Title: Zea mays submitted name: Alpha/beta-Hydrolases superfamily protein (LOC100280362)

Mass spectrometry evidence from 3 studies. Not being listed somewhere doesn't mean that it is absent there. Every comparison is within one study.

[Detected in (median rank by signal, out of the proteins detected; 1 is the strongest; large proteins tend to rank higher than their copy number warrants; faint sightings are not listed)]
root	rank 3300 of 5200 (1 study)

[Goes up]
PEG osmotic stress vs control in tolerant line [leaves of popcorn maize seedlings of the osmotic-tolerant inbred line 1824-2]: 2-fold (n=3)
PEG osmotic stress vs control in sensitive line [leaves of popcorn maize seedlings of the osmotic-sensitive inbred line 1877-3]: 1.8-fold (n=3)
live vs autoclaved Andropogon inoculum, both under drought [roots of greenhouse-grown maize plants inoculated with Andropogon virginicus soil rhizobiota]: 2.2-fold (n=3)
live vs autoclaved Andropogon inoculum, both under ambient moisture [roots of greenhouse-grown maize plants inoculated with Andropogon virginicus soil rhizobiota]: 2.3-fold (n=3)

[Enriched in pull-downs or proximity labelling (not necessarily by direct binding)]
FEA3-TurboID pull-down vs non-transgenic pull-down [streptavidin pull-downs from shoot apices of maize plants treated with biotin vs streptavidin pull-downs from shoot apices of maize non-transgenic plants treated with biotin]: quantified only in FEA3-Turbo (n=3)